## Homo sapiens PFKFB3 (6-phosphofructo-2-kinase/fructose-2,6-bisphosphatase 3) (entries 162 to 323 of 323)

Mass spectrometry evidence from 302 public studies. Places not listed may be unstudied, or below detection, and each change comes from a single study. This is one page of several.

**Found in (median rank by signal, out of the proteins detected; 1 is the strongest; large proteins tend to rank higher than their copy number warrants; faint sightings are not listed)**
  K562 cells	#5100 of 8100 (5 studies, 3900 to 5600)
  GSC456 glioblastoma stem cells	#4700 of 7000 (1 study)
  HT-29 cells	#5400 of 9100 (3 studies, 3600 to 6000)
  SNU-C5 cells	#5000 of 8000 (1 study)
  1321N1 cells	#5900 of 11000 (1 study)
  trophectoderm-like cells	#5300 of 8600 (1 study)
  MCF-7 cells	#5000 of 7800 (7 studies, 3400 to 5600)
  CD34+ hematopoietic stem/progenitor cells	#4800 of 7000 (1 study)
  aortic endothelial cells	#5300 of 8600 (1 study)
  Jurkat cells	#5100 of 7700 (5 studies, 3400 to 5700)
  OPM-2 cells	#5200 of 8100 (1 study)
  placenta barrier model	#4900 of 7000 (1 study)
  fibroblasts (Homo sapiens with Murine respirovirus)	#5000 of 7300 (1 study)
  kidney endothelial cells	#5400 of 8500 (1 study)
  liver endothelial cells	#5400 of 8400 (1 study)
  WM239A cells	#5000 of 7200 (1 study)
  MCF7 and T47D cells	#5100 of 7400 (1 study)
  mesenchymal stem cells	#5100 of 7500 (1 study)
  BT-20 cells	#5400 of 8100 (1 study)
  HUVEC	#5600 of 8900 (2 studies, 5400 to 5900)
  mobilized peripheral blood CD34+ cells	#5500 of 8300 (1 study)
  NALM-6 cells	#5400 of 8100 (1 study)
  cultured cancer cells	#5600 of 8300 (1 study)
  COR-L24 cells	#5700 of 8500 (1 study)
  cardiac endothelial cells	#5700 of 8400 (1 study)
  SW480 cells	#5500 of 7900 (1 study)
  blood outgrowth endothelial cells	#5700 of 8300 (1 study)
  NCI-H929 cells	#5800 of 8500 (1 study)
  iPSC-derived cardiomyocytes	#6700 of 11000 (1 study)
  T-REx-293 cells	#6100 of 8900 (1 study)
  NCI-H660 cells	#6500 of 9500 (1 study)
  colorectal tumor	#6800 of 10000 (1 study)
  Merkel cell carcinoma xenograft tumor (Homo sapiens with Mus musculus)	#7300 of 11000 (1 study)

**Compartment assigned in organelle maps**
  nucleus	U2OS cells, NCI-H1568 cells, NCI-H2009 cells, Flp-In 293 cells
  cytosol, including cytoskeleton	HCC827 cells, NCI-H322 cells
  cytosol	HEK293 cells, SGBS adipocytes, SGBS preadipocytes

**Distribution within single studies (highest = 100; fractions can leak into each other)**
  biliary tract cancer cell lines 100, kidney cancer cell lines 49, stomach cancer cell lines 45, large intestine cancer cell lines 40, down to autonomic ganglia cancer cell lines 20
  T47D cells 100, MDA-MB-157 cells 43, HCC38 cells 36, HCC1143 cells 33, down to MCF7 cells 24
  HCC2157 cells 100, HCC1599 cells 80, BT-549 cells 58, MDA-MB-231 cells 56, down to SUM185PE cells 42
  RKO cells 100, HT-29 cells 68, induced pluripotent stem cells 50
  SH-4 cells 100, SK-MEL-1 cells 75, A375 cells 65, G-361 cells 52, down to SK-MEL-3 cells 24
  CCRF-HSB-2 cells 100, TALL-104 cells 93, MOLT-14 cells 88, MOLT-17 cells 88, down to SUP-B15 cells 31
  CAL-33 cells 100, HEK293T cells 40, Jurkat cells 27, SK-N-AS cells 17
  HLE cells 100, HLF cells 97, PLC/PRF/5 cells 85, Hep3B cells 69, down to SNU-387 cells 13
  NCI-H2030 cells 100, SK-MEL-147 cells 100, SK-MEL-2 cells 79, A431 cells 65, down to K562 cells 38
  fractions of HEK293T cells: whole 100, microsomes 66, REEP5-positive ER membrane vesicles 44

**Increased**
  NS1 G184R vs NS1 G184 virus (S103/I106 background), in human A549 cells: 1.8× (n=6)
  NS1 G184R vs NS1 G184 virus (F103/M106 background), in human A549 cells: 8× (n=6)
  NS1 G184R vs NS1 G184 virus (dsRNA-binding mutant, F103/M106 background), in human A549 cells: 12× (n=6)
  tubercidin vs DMSO, SARS-CoV infected, in human A549-ACE2 cells: 1.7× (n=4)
  rosiglitazone vs solvent control, in adipocytes differentiated in culture from stromal vascular fraction cells of human subcutaneous adipose tissue: 3.2× (n=7)
  embryoid bodies vs iPSCs, in embryoid bodies differentiated from human hi12 iPSCs vs human hi12 induced pluripotent stem cells: 1.3× (n=3)
  HSV-1 infection 36 h vs 0 h, in human gingival fibroblasts cultured in vitro: 2.6× (n=3)
  HSV-1 infection 48 h vs 0 h, in human gingival fibroblasts cultured in vitro: 2.1× (n=3)
  HSV-1 infection 72 h vs 0 h, in human gingival fibroblasts cultured in vitro: 1.8× (n=3)
  5 µM FRB44 vs untreated, in patient-derived GNS166 glioma stem cells cultured as adherent neural stem cell cultures: 1.6× (n=4)
  5 µM FRB56 vs untreated, in patient-derived GNS166 glioma stem cells cultured as adherent neural stem cell cultures: 1.6× (n=4)
  hypoxia (1% O2, 1 week) vs normoxia (21% O2), in human HEK293 wild-type cells: 1.6× (n=3)
  MLN4924 (2 µM, 24 h) vs DMSO, in human HEK293T cells: 2.3× (n=3)
  MG132 (from 2 h after infection) vs no MG132, in vaccinia virus infection at 12 h, in human HFFF-TERT fibroblasts: 2.3× (n=3)
  elesclomol with CuCl2 vs vehicle (DMSO), in human HT-1080 fibrosarcoma cells: 2.7× (n=3)
  PSTK knockout vs wild type, both treated with BSO, in human HT-1080 cells: 1.7× (n=5)
  BSO vs untreated, in PSTK knockout cells, in human HT-1080 cells: 1.6× (n=5)
  day 1 vs day 0 of neuronal differentiation, in H9 human embryonic stem cells differentiating into induced neurons by NGN2 induction: 1.5× (n=2)
  day 2 vs day 0 of neuronal differentiation, in H9 human embryonic stem cells differentiating into induced neurons by NGN2 induction: 1.7× (n=2)
  day 4 vs day 0 of neuronal differentiation, in H9 human embryonic stem cells differentiating into induced neurons by NGN2 induction: 1.4× (n=2)
  day 6 vs day 0 of neuronal differentiation, in H9 human embryonic stem cells differentiating into induced neurons by NGN2 induction: 1.3× (n=2); this study has 3 more such comparisons
  day 7 of neuronal induction vs undifferentiated iPSCs, in human iPSC-derived cells carrying doxycycline-inducible NGN2, cultured feeder-free: 2.5× (n=3)
  day 14 of neuronal induction vs undifferentiated iPSCs, in human iPSC-derived cells carrying doxycycline-inducible NGN2, cultured feeder-free: 2.5× (n=3)
  LPS (6 h) vs unstimulated, in human iPSC-derived macrophages (KOLF2 line) differentiated in culture: 2.4× (n=3)
  LPS (24 h) vs unstimulated, in human iPSC-derived macrophages (KOLF2 line) differentiated in culture: 4.2× (n=3)
  day 3 of neuronal differentiation vs undifferentiated iPSCs, in human KOLF2.1J iPSCs differentiated into neurons in culture: 2.8× (n=5)
  PUM2 siRNA vs non-targeting siRNA, in human KGN granulosa tumor cells: 1.7× (n=3)
  TGF-β1 vs untreated, in human LX-2 hepatic stellate cell line lysates: 1.6× (n=6)
  tamoxifen-resistant (TAMR) vs parental, both serum-starved and unstimulated, in human MCF7 breast cancer cells: 1.7× (n=3)
  LPS (100 ng/ml, 4 h) vs unstimulated, in CD14+ monocytes purified from human peripheral blood and cultured 4 h in RPMI with 5% FCS: 5.9× (n=3)
  M1 polarization (LPS + IFN-gamma) vs M2 polarization (IL-4 + IL-13), in in vitro polarized macrophages derived from blood monocytes of healthy donors: 9.2× (n=3)
  metformin vs no metformin, both with IFN-gamma, in human monocyte-derived macrophages: 3.2× (n=8)
  CAF-induced MDSC vs immature dendritic cells, in monocyte-derived myeloid cells from healthy human blood donors: 2× (n=3)
  day 59 duct-like organoids vs day 13 pancreatic progenitors, in pancreatic cells differentiated in vitro from human embryonic stem cell line HUES8: 1.7× (n=3)
  5 uM brequinar (7 days) vs DMSO, in human PaTu-8902 pancreatic cancer cells: 1.6× (n=3)
  doxycycline-induced EWSR1-FLI1 knockdown vs untreated, in human RD-ES Ewing sarcoma cells with doxycycline-inducible EWSR1-FLI1 shRNA: 1.5× (n=3)
  48 h after enzymatic dissociation vs undissociated monolayer, in human induced pluripotent stem cell-derived retinal pigment epithelium monolayers: 1.5× (n=3)
  rosiglitazone vs DMSO (4 days), in in vitro differentiated human SGBS adipocytes: 2.3× (n=4)
  10 µM TBBPS vs DMSO (4 days), in in vitro differentiated human SGBS adipocytes: 2.4× (n=4)
  10 µM TCBPS vs DMSO (4 days), in in vitro differentiated human SGBS adipocytes: 2.2× (n=4)
  rosiglitazone vs DMSO (8 days), in in vitro differentiated human SGBS adipocytes: 2.5× (n=3); this study has 2 more such comparisons

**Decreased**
  PR8 wild-type influenza A virus infection vs mock, in human A549 cells: 2.1× (n=6)
  PR8 virus with NS1 F103/M106 infection vs mock, in human A549 cells: 6.4× (n=6)
  dexamethasone (1 µM, 48 h) vs untreated, in human A549 lung adenocarcinoma cells: 2.2× (n=4)
  SARS-CoV-2 infection (24 h) vs uninfected, in human A549-ACE2 cells: 1.3× (n=2)
  second-passage xenograft vs primary sample, in FACS-purified hCD45+ hCD33+ leukemic blasts from acute myeloid leukemia: 4.5× (n=5)
  EBV infection (28 days) vs uninfected, in primary B cells isolated from human peripheral blood and cultured: 1.8× (n=3)
  hESC-macrophage engraftment vs no macrophages, day 3, in engineered cardiac microtissues from human embryonic stem cell-derived cardiomyocytes and fibroblasts: 1.8× (n=7)
  cortical organoids (IDMA medium) vs undifferentiated iPSCs, in 10-week cortical organoids differentiated from human induced pluripotent stem cells vs human induced pluripotent stem cells (UCLiOO017-A-1 line): 2× (n=3)
  PNPLA3-I148M vs wild-type PNPLA3, in human Hep3B hepatoma cells with endogenous PNPLA3 (HiBiT-tagged): 1.3× (n=8)
  MERS-CoV infection (24 h) vs mock, in human Huh7 hepatoma cells: 1.4× (n=3)
  FAM134A/B/C, TEX264 and CCPG1 quintuple knockout vs wild type, in day-12 induced neurons derived from human H9 embryonic stem cells: 1.3× (n=3)
  ATG12 knockout vs wild type, in day-12 induced neurons derived from human H9 embryonic stem cells: 1.5× (n=3)
  day 17 of differentiation vs day 0, in human induced pluripotent stem cells differentiated into keratinocytes in culture: 2.4× (n=5)
  day 28 of neuronal differentiation vs undifferentiated iPSCs, in human KOLF2.1J iPSCs differentiated into neurons in culture: 1.6× (n=5)
  day 7 of differentiation vs day 0 iPSCs, in human Ff-I01 iPSCs differentiated into hepatocyte-like cells in 2D culture: 2× (n=3)
  day 11 of differentiation vs day 0 iPSCs, in human Ff-I01 iPSCs differentiated into hepatocyte-like cells in 2D culture: 1.4× (n=3)
  day 13 of differentiation vs day 0 iPSCs, in human Ff-I01 iPSCs differentiated into hepatocyte-like cells in 2D culture: 2.1× (n=3)
  day 17 of differentiation vs day 0 iPSCs, in human Ff-I01 iPSCs differentiated into hepatocyte-like cells in 2D culture: 3.1× (n=2)
  chronic BRAF-inhibitor resistant vs parental, both DMSO-treated, in human K029A melanoma cells: 1.3× (n=3)
  A-83-01 vs no inhibitor, both with TGFb, in human LX2 hepatic stellate cells: 1.5× (n=3)
  palbociclib (7 days) vs DMSO, in serum-containing medium, in human MDA-MB-231 breast cancer cells: 1.4× (n=2)
  palbociclib (7 days) vs DMSO, serum-free medium for the last 24 h, in human MDA-MB-231 breast cancer cells: 1.5× (n=3)
  ALKAL2 with lorlatinib vs ALKAL2 alone, 24 h, in human NB1 neuroblastoma cells: 1.5× (n=2)
  IFN-γ (48 h) vs no IFN-γ, both with negative control siRNA, in human NCI-H1944 lung adenocarcinoma cells: 1.6× (n=3)
  RMC-7977 (168 h) vs DMSO, in human PANC-1 pancreatic cancer cells: 1.5× (n=3)
  compound T (48 h) vs DMSO, in human PC3 cells: 1.9× (n=3)
  day 3 vs day 0 of neuronal induction, 2D culture, in human ReNcell neural stem cells differentiated into neurons: 1.3× (n=2)
  day 8 vs day 0 of neuronal induction, 2D culture, in human ReNcell neural stem cells differentiated into neurons: 1.3× (n=2)
  KSFM vs MEM culture medium in RWPE-1 cells, in human RWPE-1 benign prostate epithelial cells: 3× (n=3)
  10 µM TBBPA vs DMSO (8 days), in in vitro differentiated human SGBS adipocytes: 2× (n=4)
  10 µM TCBPA vs DMSO (8 days), in in vitro differentiated human SGBS adipocytes: 1.8× (n=4)
  TBXT-inhibiting DARPin D4 vs control DARPin E3_5, both with IGFBP3 knockout, in human UM-Chor1 chordoma cells expressing Cas9: 1.8× (n=3)

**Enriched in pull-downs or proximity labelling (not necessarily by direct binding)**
  IL-12alpha co-IP vs empty vector, both UV-irradiated, in co-immunoprecipitates from transfected human cells: 2.7× (n=3)
  IL-23alpha co-IP vs empty vector, both UV-irradiated, in co-immunoprecipitates from transfected human cells: 3.3× (n=3)
  FLAG-SMG5 pull-down vs FLAG control, in anti-FLAG pull-downs from doxycycline-induced human Flp-In T-REx 293 stable cell lines: 2× (n=4)
  FICD-FLAG pull-down vs untagged FICD control, in anti-FLAG pull-downs from human HEK293T cells co-expressing FICD and PLD3: 2.3× (n=3)
  CCDC88A-ALK pull-down vs empty vector pull-down, in affinity purifications from immortalized normal human astrocytes: 4.3× (n=3)
  PPP1CB-ALK pull-down vs empty vector pull-down, in affinity purifications from immortalized normal human astrocytes: 2.5× (n=3)

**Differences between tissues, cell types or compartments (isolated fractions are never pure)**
  nucleus vs cytosol, resting cells, in Homo sapiens CD4+ T cells: 1.9× lower (n=3)
  membrane/organelle fraction vs cytosol, resting cells, in Homo sapiens CD4+ T cells: 1.5× lower (n=3)
  FOXJ1-positive vs FOXJ1-negative epithelium, in laser-microdissected epithelial cells from human fallopian tube lesions and high-grade serous carcinoma: 2.4× higher (n=25)
  microsomes vs cell lysate, in human HEK293T cells expressing cleavable epitope-tagged REEP5: 1.6× lower (n=3)
  HepG2 cells vs PH5CH hepatocytes, in Homo sapiens: 2.4× lower (n=3)
  HLE cells vs PH5CH hepatocytes, in Homo sapiens: 2.9× higher (n=3)
  HT-29 cells vs iPSCs, in Homo sapiens: 1.4× higher (n=3)
  RKO cells vs iPSCs, in Homo sapiens: 2× higher (n=3)

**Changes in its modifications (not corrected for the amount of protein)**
  S22 phosphorylation (Q16875): 10% serum (10 min) vs untreated, in human HaCaT cells: 4.6× higher (n=4)
  S461 phosphorylation (Q16875): 30 min anti-IgM stimulation vs unstimulated, both with DMSO solvent, in human BL-2 Burkitt lymphoma cells: 1.5× higher (n=2)
  S461 phosphorylation (Q16875): CRP-XL (10 µg/ml, 5 min) vs resting, in washed blood platelets from healthy adult volunteers: 1.8× higher (n=5)
  S461 phosphorylation (Q16875): 10% serum (10 min) vs untreated, in human BT-474 cells: 3.1× higher (n=4)
  S461 phosphorylation (Q16875): 10% serum (10 min) vs untreated, in human DLD-1 cells: 3.5× higher (n=4)
  S461 phosphorylation (Q16875): MRTX1257 (72 h) vs DMSO, in human NCI-H358 lung cancer cells: 1.5× higher (n=4)
  S461 phosphorylation (Q16875): 10% serum (10 min) vs untreated, in human HaCaT cells: 4.3× higher (n=4)
  S461 phosphorylation (Q16875): Salmonella infection (30 min) vs uninfected, in human HCT116 cells: 2.4× higher (n=3)
  S461 phosphorylation (Q16875): Salmonella infection for 2 h vs 30 min, in human HCT116 cells: 1.6× lower (n=3)
  S461 phosphorylation (Q16875): glucagon vs vehicle, in human hepatocellular carcinoma cells, phosphopeptide-enriched: 4.9× higher (n=4)
  S461 phosphorylation (Q16875): monkeypox virus infection (12 h) vs mock, in human foreskin fibroblast HFF-1 cells: 8.2× higher (n=5)
  S461 phosphorylation (Q16875): monkeypox virus infection (24 h) vs mock, in human foreskin fibroblast HFF-1 cells: 4.7× higher (n=5)
  S461 phosphorylation (Q16875): 10% serum (10 min) vs untreated, in human MIA PaCa-2 cells: 1.7× higher (n=4)
  S461 phosphorylation (Q16875): 10% serum (10 min) vs untreated, in human ML-1 cells: 1.6× higher (n=4)
  S461 phosphorylation (Q16875): DYRK1A(WT)-SFB overexpression vs parental, in human RPE-1 retinal pigment epithelial cells: 1.5× higher (n=4)
  S461 phosphorylation (Q16875): kinase-dead DYRK1A(K188R)-SFB vs wild-type DYRK1A-SFB overexpression, in human RPE-1 retinal pigment epithelial cells: 1.4× lower (n=4)
  S461 phosphorylation (Q16875): 2 µM rosiglitazone vs solvent control, in differentiated human SGBS adipocytes at day 12: 18× higher (n=4)
  S461 phosphorylation (Q16875): differentiated adipocytes (solvent) vs preadipocytes, in differentiated human SGBS adipocytes at day 12 vs human SGBS preadipocytes: 3× higher (n=4)
  S461 phosphorylation (Q16875): 4 days vs 0 min of differentiation, in human pluripotent stem cells differentiating into cerebral organoids: 3× higher (n=4)
  S461 phosphorylation (Q16875): 8 days vs 0 min of differentiation, in human pluripotent stem cells differentiating into cerebral organoids: 2.2× higher (n=4)
  S467 phosphorylation (Q16875): HBSS starvation (1 h) vs fed DMEM, in human A549 cells: 2.2× lower (n=6)
  S467 phosphorylation (Q16875): 30 min anti-IgM stimulation vs unstimulated, both with DMSO solvent, in human BL-2 Burkitt lymphoma cells: 2× higher (n=2)
  S467 phosphorylation (Q16875): Salmonella infection (30 min) vs uninfected, in human HCT116 cells: 2.1× higher (n=3)
  S467 phosphorylation (Q16875): Salmonella infection for 2 h vs 30 min, in human HCT116 cells: 1.9× lower (n=3)
  S467 phosphorylation (Q16875): monkeypox virus infection (12 h) vs mock, in human foreskin fibroblast HFF-1 cells: 7.5× higher (n=5)
  S467 phosphorylation (Q16875): monkeypox virus infection (24 h) vs mock, in human foreskin fibroblast HFF-1 cells: 4.7× higher (n=5)
  S467 phosphorylation (Q16875): DYRK1B-SFB overexpression (doxycycline, 36 h) vs DYRK1B control line, in human RPE1 epithelial cells: 1.4× higher (n=2)
  S492 phosphorylation (Q16875): 10% serum (10 min) vs untreated, in human ML-1 cells: 2.5× higher (n=4)